## EIF4E2 – Eukaryotic translation initiation factor 4E family member 2, Gallus gallus

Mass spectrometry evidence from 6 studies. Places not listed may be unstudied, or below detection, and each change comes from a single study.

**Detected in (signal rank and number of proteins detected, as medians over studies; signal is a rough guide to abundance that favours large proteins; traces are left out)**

DT40 cells: rank 2500 of 5100 (2 studies, 2200 to 2800)
bursa of Fabricius (Gallus gallus with Reticuloendotheliosis virus): rank 3400 of 5600 (1 study)
midbrain: rank 3800 of 5800 (1 study)
brain: rank 4100 of 6300 (1 study)
chondrogenic micromass culture: rank 4000 of 5900 (1 study)